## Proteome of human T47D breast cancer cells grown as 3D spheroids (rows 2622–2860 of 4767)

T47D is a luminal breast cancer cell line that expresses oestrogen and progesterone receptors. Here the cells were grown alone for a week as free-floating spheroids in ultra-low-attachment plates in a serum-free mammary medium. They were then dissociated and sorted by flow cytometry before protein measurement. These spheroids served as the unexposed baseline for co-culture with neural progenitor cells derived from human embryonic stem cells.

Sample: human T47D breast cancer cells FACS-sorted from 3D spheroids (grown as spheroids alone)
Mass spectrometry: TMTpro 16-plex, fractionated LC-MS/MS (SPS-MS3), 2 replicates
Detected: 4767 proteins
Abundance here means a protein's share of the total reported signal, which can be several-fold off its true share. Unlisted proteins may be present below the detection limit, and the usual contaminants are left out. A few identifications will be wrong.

DFFA DNA fragmentation factor subunit alpha [O00273] — 48 ppm
CLK2 Dual specificity protein kinase CLK2 [P49760] — 48 ppm
VPS52 Vacuolar protein sorting-associated protein 52 homolog [Q8N1B4] — 48 ppm
CAB39L Calcium-binding protein 39-like [Q9H9S4] — 48 ppm
MRPS9 Small ribosomal subunit protein uS9m [P82933] — 48 ppm
EXOC2 Exocyst complex component 2 [Q96KP1] — 48 ppm
SEPTIN6 Septin-6 [Q14141] — 48 ppm
PPP1R3D Protein phosphatase 1 regulatory subunit 3D [O95685] — 48 ppm
EPHX2 Bifunctional epoxide hydrolase 2 [P34913] — 48 ppm
HMGN5 High mobility group nucleosome-binding domain-containing protein 5 [P82970] — 48 ppm
RILPL1 RILP-like protein 1 [Q5EBL4] — 48 ppm
KRI1 Protein KRI1 homolog [Q8N9T8] — 48 ppm
CSTF2T Cleavage stimulation factor subunit 2 tau variant [Q9H0L4] — 48 ppm
LNPEP Leucyl-cystinyl aminopeptidase [Q9UIQ6] — 48 ppm
PLEKHF1 Pleckstrin homology domain-containing family F member 1 [Q96S99] — 48 ppm
MED18 Mediator of RNA polymerase II transcription subunit 18 [Q9BUE0] — 47 ppm
UNG Uracil-DNA glycosylase [P13051] — 47 ppm
KIF15 Kinesin-like protein KIF15 [Q9NS87] — 47 ppm
GALNT7 N-acetylgalactosaminyltransferase 7 [Q86SF2] — 47 ppm
RABGGTA Geranylgeranyl transferase type-2 subunit alpha [Q92696] — 47 ppm
EIF1AD Probable RNA-binding protein EIF1AD [Q8N9N8] — 47 ppm
MYO5C Unconventional myosin-Vc [Q9NQX4] — 47 ppm
NDUFA2 NADH dehydrogenase [ubiquinone] 1 alpha subcomplex subunit 2 [O43678] — 47 ppm
LSM3 U6 snRNA-associated Sm-like protein LSm3 [P62310] — 47 ppm
NUDCD2 NudC domain-containing protein 2 [Q8WVJ2] — 47 ppm
DCTPP1 dCTP pyrophosphatase 1 [Q9H773] — 47 ppm
TRMT1 tRNA (guanine(26)-N(2))-dimethyltransferase [Q9NXH9] — 47 ppm
HIRIP3 HIRA-interacting protein 3 [Q9BW71] — 47 ppm
RAB25 Ras-related protein Rab-25 [P57735] — 47 ppm
BOD1L1 Biorientation of chromosomes in cell division protein 1-like 1 [Q8NFC6] — 47 ppm
UQCRFS1 Cytochrome b-c1 complex subunit Rieske, mitochondrial [P47985] — 47 ppm
MRPL41 Large ribosomal subunit protein mL41 [Q8IXM3] — 47 ppm
NAA35 N-alpha-acetyltransferase 35, NatC auxiliary subunit [Q5VZE5] — 47 ppm
RPUSD2 Pseudouridylate synthase RPUSD2 [Q8IZ73] — 47 ppm
NOL10 Nucleolar protein 10 [Q9BSC4] — 47 ppm
PUM3 Pumilio homolog 3 [Q15397] — 47 ppm
MRPL48 Large ribosomal subunit protein mL48 [Q96GC5] — 47 ppm
FHL1 Four and a half LIM domains protein 1 [Q13642] — 47 ppm
CLEC16A Protein CLEC16A [Q2KHT3] — 47 ppm
OSBPL9 Oxysterol-binding protein-related protein 9 [Q96SU4] — 47 ppm
ATRIP ATR-interacting protein [Q8WXE1] — 47 ppm
SYTL4 Synaptotagmin-like protein 4 [Q96C24] — 47 ppm
MEPCE 7SK snRNA methylphosphate capping enzyme [Q7L2J0] — 46 ppm
NIPBL Nipped-B-like protein [Q6KC79] — 46 ppm
MPG DNA-3-methyladenine glycosylase [P29372] — 46 ppm
ALAD Delta-aminolevulinic acid dehydratase [P13716] — 46 ppm
DENND4C DENN domain-containing protein 4C [Q5VZ89] — 46 ppm
UBE2Q1 Ubiquitin-conjugating enzyme E2 Q1 [Q7Z7E8] — 46 ppm
FAM98A Protein FAM98A [Q8NCA5] — 46 ppm
NCK2 Cytoplasmic protein NCK2 [O43639] — 46 ppm
TRIM56 E3 ubiquitin-protein ligase TRIM56 [Q9BRZ2] — 46 ppm
KIAA1143 Uncharacterized protein KIAA1143 [Q96AT1] — 46 ppm
NCOA7 Nuclear receptor coactivator 7 [Q8NI08] — 46 ppm
SCYL2 SCY1-like protein 2 [Q6P3W7] — 46 ppm
DEPTOR DEP domain-containing mTOR-interacting protein [Q8TB45] — 46 ppm
SCAF4 SR-related and CTD-associated factor 4 [O95104] — 46 ppm
RBM6 RNA-binding protein 6 [P78332] — 46 ppm
IRGQ Immunity-related GTPase family Q protein [Q8WZA9] — 46 ppm
TRAPPC5 Trafficking protein particle complex subunit 5 [Q8IUR0] — 46 ppm
IBA57 Iron-sulfur cluster assembly factor IBA57, mitochondrial [Q5T440] — 46 ppm
MNAT1 CDK-activating kinase assembly factor MAT1 [P51948] — 46 ppm
WDR12 Ribosome biogenesis protein WDR12 [Q9GZL7] — 46 ppm
RBM42 RNA-binding protein 42 [Q9BTD8] — 46 ppm
CASP7 Caspase-7 [P55210] — 45 ppm
NCKIPSD NCK-interacting protein with SH3 domain [Q9NZQ3] — 45 ppm
FMR1 Fragile X messenger ribonucleoprotein 1 [Q06787] — 45 ppm
DPF2 Zinc finger protein ubi-d4 [Q92785] — 45 ppm
TOMM70 Mitochondrial import receptor subunit TOM70 [O94826] — 45 ppm
ATP6V0D1 V-type proton ATPase subunit d 1 [P61421] — 45 ppm
STAG1 Cohesin subunit SA-1 [Q8WVM7] — 45 ppm
PSMG3 Proteasome assembly chaperone 3 [Q9BT73] — 45 ppm
FAM20B Glycosaminoglycan xylosylkinase [O75063] — 45 ppm
ARHGEF16 Rho guanine nucleotide exchange factor 16 [Q5VV41] — 45 ppm
CASP8 Caspase-8 [Q14790] — 45 ppm
EFHD1 EF-hand domain-containing protein D1 [Q9BUP0] — 45 ppm
KRR1 KRR1 small subunit processome component homolog [Q13601] — 45 ppm
IQGAP3 Ras GTPase-activating-like protein IQGAP3 [Q86VI3] — 45 ppm
CNPY3 Protein canopy homolog 3 [Q9BT09] — 45 ppm
USP11 Ubiquitin carboxyl-terminal hydrolase 11 [P51784] — 45 ppm
RBM15 RNA-binding protein 15 [Q96T37] — 45 ppm
SCAMP3 Secretory carrier-associated membrane protein 3 [O14828] — 45 ppm
PRKCA Protein kinase C alpha type [P17252] — 45 ppm
TP53RK EKC/KEOPS complex subunit TP53RK [Q96S44] — 45 ppm
WASH2P WAS protein family homolog 2 [Q6VEQ5] — 44 ppm
DIP2B Disco-interacting protein 2 homolog B [Q9P265] — 44 ppm
AGO2 Protein argonaute-2 [Q9UKV8] — 44 ppm
RSRC2 Arginine/serine-rich coiled-coil protein 2 [Q7L4I2] — 44 ppm
TNFAIP2 Tumor necrosis factor alpha-induced protein 2 [Q03169] — 44 ppm
PPAN Suppressor of SWI4 1 homolog [Q9NQ55] — 44 ppm
DCAF13 DDB1- and CUL4-associated factor 13 [Q9NV06] — 44 ppm
SNX4 Sorting nexin-4 [O95219] — 44 ppm
BRIX1 Ribosome biogenesis protein BRX1 homolog [Q8TDN6] — 44 ppm
MRPS26 Small ribosomal subunit protein mS26 [Q9BYN8] — 44 ppm
SPTBN4 Spectrin beta chain, non-erythrocytic 4 [Q9H254] — 44 ppm
MIA3 Transport and Golgi organization protein 1 homolog [Q5JRA6] — 44 ppm
RBM28 RNA-binding protein 28 [Q9NW13] — 44 ppm
MTMR1 Phosphatidylinositol-3-phosphate phosphatase MTMR1 [Q13613] — 44 ppm
KANK2 KN motif and ankyrin repeat domain-containing protein 2 [Q63ZY3] — 44 ppm
RB1 Retinoblastoma-associated protein [P06400] — 44 ppm
U2AF1 Splicing factor U2AF 35 kDa subunit [Q01081] — 44 ppm
MLLT1 Protein ENL [Q03111] — 44 ppm
RXRB Retinoic acid receptor RXR-beta [P28702] — 44 ppm
BECN1 Beclin-1 [Q14457] — 44 ppm
ELOC Elongin-C [Q15369] — 44 ppm
GGPS1 Geranylgeranyl pyrophosphate synthase [O95749] — 44 ppm
MAP7 Ensconsin [Q14244] — 43 ppm
SURF6 Surfeit locus protein 6 [O75683] — 43 ppm
GALNT6 Polypeptide N-acetylgalactosaminyltransferase 6 [Q8NCL4] — 43 ppm
PLEKHA5 Pleckstrin homology domain-containing family A member 5 [Q9HAU0] — 43 ppm
RRM2B Ribonucleoside-diphosphate reductase subunit M2 B [Q7LG56] — 43 ppm
NLE1 Notchless protein homolog 1 [Q9NVX2] — 43 ppm
TRAF2 TNF receptor-associated factor 2 [Q12933] — 43 ppm
THOC3 THO complex subunit 3 [Q96J01] — 43 ppm
DYNLT1 Dynein light chain Tctex-type 1 [P63172] — 43 ppm
UBE2R2 Ubiquitin-conjugating enzyme E2 R2 [Q712K3] — 43 ppm
LAD1 Ladinin-1 [O00515] — 43 ppm
COPS8 COP9 signalosome complex subunit 8 [Q99627] — 43 ppm
ZNF385A Zinc finger protein 385A [Q96PM9] — 43 ppm
DNASE2 Deoxyribonuclease-2-alpha [O00115] — 43 ppm
SCLY Selenocysteine lyase [Q96I15] — 43 ppm
RPS26 Small ribosomal subunit protein eS26 [P62854] — 43 ppm
POLD3 DNA polymerase delta subunit 3 [Q15054] — 43 ppm
POLR2E DNA-directed RNA polymerases I, II, and III subunit RPABC1 [P19388] — 43 ppm
UBE2H Ubiquitin-conjugating enzyme E2 H [P62256] — 43 ppm
ANAPC1 Anaphase-promoting complex subunit 1 [Q9H1A4] — 43 ppm
HIKESHI Protein Hikeshi [Q53FT3] — 43 ppm
STAT2 Signal transducer and activator of transcription 2 [P52630] — 42 ppm
LSM12 Protein LSM12 [Q3MHD2] — 42 ppm
COG5 Conserved oligomeric Golgi complex subunit 5 [Q9UP83] — 42 ppm
TAB1 TGF-beta-activated kinase 1 and MAP3K7-binding protein 1 [Q15750] — 42 ppm
ARL6IP4 ADP-ribosylation factor-like protein 6-interacting protein 4 [Q66PJ3] — 42 ppm
SCAMP1 Secretory carrier-associated membrane protein 1 [O15126] — 42 ppm
PFKFB3 6-phosphofructo-2-kinase/fructose-2,6-bisphosphatase 3 [Q16875] — 42 ppm
PPP1R18 Phostensin [Q6NYC8] — 42 ppm
PRRC2B Protein PRRC2B [Q5JSZ5] — 42 ppm
CPVL Probable serine carboxypeptidase CPVL [Q9H3G5] — 42 ppm
MLH1 DNA mismatch repair protein Mlh1 [P40692] — 42 ppm
USP28 Ubiquitin carboxyl-terminal hydrolase 28 [Q96RU2] — 42 ppm
RGS10 Regulator of G-protein signaling 10 [O43665] — 42 ppm
MAP1S Microtubule-associated protein 1S [Q66K74] — 42 ppm
RNF2 E3 ubiquitin-protein ligase RING2 [Q99496] — 42 ppm
MRPL54 Large ribosomal subunit protein mL54 [Q6P161] — 42 ppm
PDE12 2',5'-phosphodiesterase 12 [Q6L8Q7] — 42 ppm
GNA13 Guanine nucleotide-binding protein subunit alpha-13 [Q14344] — 42 ppm
PRPS1 Ribose-phosphate pyrophosphokinase 1 [P60891] — 42 ppm
THBS1 Thrombospondin-1 [P07996] — 42 ppm
ADGRE5 Adhesion G protein-coupled receptor E5 [P48960] — 42 ppm
EXOSC1 Exosome complex component CSL4 [Q9Y3B2] — 42 ppm
KIF13A Kinesin-like protein KIF13A [Q9H1H9] — 42 ppm
TTC5 Tetratricopeptide repeat protein 5 [Q8N0Z6] — 42 ppm
VAV2 Guanine nucleotide exchange factor VAV2 [P52735] — 42 ppm
STAM Signal transducing adapter molecule 1 [Q92783] — 42 ppm
UTP6 U3 small nucleolar RNA-associated protein 6 homolog [Q9NYH9] — 42 ppm
COG1 Conserved oligomeric Golgi complex subunit 1 [Q8WTW3] — 42 ppm
EEF1AKMT4 EEF1A lysine methyltransferase 4 [P0DPD7] — 42 ppm
PGR Progesterone receptor [P06401] — 42 ppm
S100A6 Protein S100-A6 [P06703] — 42 ppm
DPCD Protein DPCD [Q9BVM2] — 42 ppm
UBE2A Ubiquitin-conjugating enzyme E2 A [P49459] — 41 ppm
ATP6V1F V-type proton ATPase subunit F [Q16864] — 41 ppm
CCNDBP1 Cyclin-D1-binding protein 1 [O95273] — 41 ppm
ACTBL2 Beta-actin-like protein 2 [Q562R1] — 41 ppm
PNKP Bifunctional polynucleotide phosphatase/kinase [Q96T60] — 41 ppm
CFL2 Cofilin-2 [Q9Y281] — 41 ppm
PPOX Protoporphyrinogen oxidase [P50336] — 41 ppm
IKBKG NF-kappa-B essential modulator [Q9Y6K9] — 41 ppm
TRIM21 E3 ubiquitin-protein ligase TRIM21 [P19474] — 41 ppm
HMGA1 High mobility group protein HMG-I/HMG-Y [P17096] — 41 ppm
TACC3 Transforming acidic coiled-coil-containing protein 3 [Q9Y6A5] — 41 ppm
PTMS Parathymosin [P20962] — 41 ppm
SRFBP1 Serum response factor-binding protein 1 [Q8NEF9] — 41 ppm
PEA15 Astrocytic phosphoprotein PEA-15 [Q15121] — 41 ppm
PRMT3 Protein arginine N-methyltransferase 3 [O60678] — 41 ppm
ARID1A AT-rich interactive domain-containing protein 1A [O14497] — 41 ppm
ARHGEF11 Rho guanine nucleotide exchange factor 11 [O15085] — 41 ppm
ASPSCR1 Tether containing UBX domain for GLUT4 [Q9BZE9] — 41 ppm
CTDP1 RNA polymerase II subunit A C-terminal domain phosphatase [Q9Y5B0] — 41 ppm
RBM7 RNA-binding protein 7 [Q9Y580] — 41 ppm
KIF3B Kinesin-like protein KIF3B [O15066] — 41 ppm
COMMD2 COMM domain-containing protein 2 [Q86X83] — 41 ppm
DCP1A mRNA-decapping enzyme 1A [Q9NPI6] — 40 ppm
ECE1 Endothelin-converting enzyme 1 [P42892] — 40 ppm
STRN4 Striatin-4 [Q9NRL3] — 40 ppm
CEP250 Centrosome-associated protein CEP250 [Q9BV73] — 40 ppm
LUC7L3 Luc7-like protein 3 [O95232] — 40 ppm
ECHDC1 Ethylmalonyl-CoA decarboxylase [Q9NTX5] — 40 ppm
COG3 Conserved oligomeric Golgi complex subunit 3 [Q96JB2] — 40 ppm
SIRT1 NAD-dependent protein deacetylase sirtuin-1 [Q96EB6] — 40 ppm
LSG1 Large subunit GTPase 1 homolog [Q9H089] — 40 ppm
POLR1B DNA-directed RNA polymerase I subunit RPA2 [Q9H9Y6] — 40 ppm
TBCK TBC domain-containing protein kinase-like protein [Q8TEA7] — 40 ppm
GLUL Glutamine synthetase [P15104] — 40 ppm
HIF1AN Hypoxia-inducible factor 1-alpha inhibitor [Q9NWT6] — 40 ppm
RBM19 Probable RNA-binding protein 19 [Q9Y4C8] — 40 ppm
ESF1 ESF1 homolog [Q9H501] — 40 ppm
UTP20 Small subunit processome component 20 homolog [O75691] — 40 ppm
RRAGC Ras-related GTP-binding protein C [Q9HB90] — 40 ppm
TAF7 Transcription initiation factor TFIID subunit 7 [Q15545] — 40 ppm
GOPC Golgi-associated PDZ and coiled-coil motif-containing protein [Q9HD26] — 40 ppm
ITPRID2 Protein ITPRID2 [P28290] — 39 ppm
GNE Bifunctional UDP-N-acetylglucosamine 2-epimerase/N-acetylmannosamine kinase [Q9Y223] — 39 ppm
EXOC8 Exocyst complex component 8 [Q8IYI6] — 39 ppm
CHMP7 Charged multivesicular body protein 7 [Q8WUX9] — 39 ppm
ATG5 Autophagy protein 5 [Q9H1Y0] — 39 ppm
FLOT2 Flotillin-2 [Q14254] — 39 ppm
GIT1 ARF GTPase-activating protein GIT1 [Q9Y2X7] — 39 ppm
SKIC2 Superkiller complex protein 2 [Q15477] — 39 ppm
PCNT Pericentrin [O95613] — 39 ppm
AGPS Alkyldihydroxyacetonephosphate synthase, peroxisomal [O00116] — 39 ppm
UBE4B Ubiquitin conjugation factor E4 B [O95155] — 39 ppm
ACBD6 Acyl-CoA-binding domain-containing protein 6 [Q9BR61] — 39 ppm
SLC2A1 Solute carrier family 2, facilitated glucose transporter member 1 [P11166] — 39 ppm
SNX30 Sorting nexin-30 [Q5VWJ9] — 39 ppm
ATP1B1 Sodium/potassium-transporting ATPase subunit beta-1 [P05026] — 39 ppm
APIP Methylthioribulose-1-phosphate dehydratase [Q96GX9] — 39 ppm
SEPTIN10 Septin-10 [Q9P0V9] — 39 ppm
KPNA6 Importin subunit alpha-7 [O60684] — 39 ppm
CSRP1 Cysteine and glycine-rich protein 1 [P21291] — 39 ppm
NCOA2 Nuclear receptor coactivator 2 [Q15596] — 39 ppm
KNSTRN Small kinetochore-associated protein [Q9Y448] — 39 ppm
USP32 Ubiquitin carboxyl-terminal hydrolase 32 [Q8NFA0] — 39 ppm
EIF2D Eukaryotic translation initiation factor 2D [P41214] — 39 ppm
MED17 Mediator of RNA polymerase II transcription subunit 17 [Q9NVC6] — 38 ppm
NUF2 Kinetochore protein Nuf2 [Q9BZD4] — 38 ppm
EMC2 ER membrane protein complex subunit 2 [Q15006] — 38 ppm
SORBS2 Sorbin and SH3 domain-containing protein 2 [O94875] — 38 ppm
TBC1D10B TBC1 domain family member 10B [Q4KMP7] — 38 ppm
MRTFB Myocardin-related transcription factor B [Q9ULH7] — 38 ppm
PFKFB2 6-phosphofructo-2-kinase/fructose-2,6-bisphosphatase 2 [O60825] — 38 ppm
EDC3 Enhancer of mRNA-decapping protein 3 [Q96F86] — 38 ppm
PDCL Phosducin-like protein [Q13371] — 38 ppm
SIPA1L1 Signal-induced proliferation-associated 1-like protein 1 [O43166] — 38 ppm
INTS10 Integrator complex subunit 10 [Q9NVR2] — 38 ppm
GINS4 DNA replication complex GINS protein SLD5 [Q9BRT9] — 38 ppm
NAT1 Arylamine N-acetyltransferase 1 [P18440] — 38 ppm
RSF1 Remodeling and spacing factor 1 [Q96T23] — 38 ppm
PARD3 Partitioning defective 3 homolog [Q8TEW0] — 38 ppm
COPS7A COP9 signalosome complex subunit 7a [Q9UBW8] — 38 ppm
USP4 Ubiquitin carboxyl-terminal hydrolase 4 [Q13107] — 38 ppm